Title: Mus musculus Kremen protein 1 (Kremen1) [Q99N43]

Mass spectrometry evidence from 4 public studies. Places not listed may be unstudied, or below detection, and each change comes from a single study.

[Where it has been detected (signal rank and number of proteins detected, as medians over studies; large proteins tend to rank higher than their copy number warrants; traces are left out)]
- cerebrospinal fluid  no. 1100 of 2200 (1 study)
- muscle stem cells  no. 3400 of 6900 (1 study)

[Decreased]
- secreted proteins in concentrated culture supernatant of mouse 9091 pancreatic cancer cells; trametinib plus nintedanib (7 days) vs untreated: quantified only in 9091 control (n=3)

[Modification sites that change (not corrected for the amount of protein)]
- S283 and/or S286 phosphorylation (Q99N43): liver of mice; long-acting glucagon analogue vs vehicle, chow diet: 3.5× lower (n=4)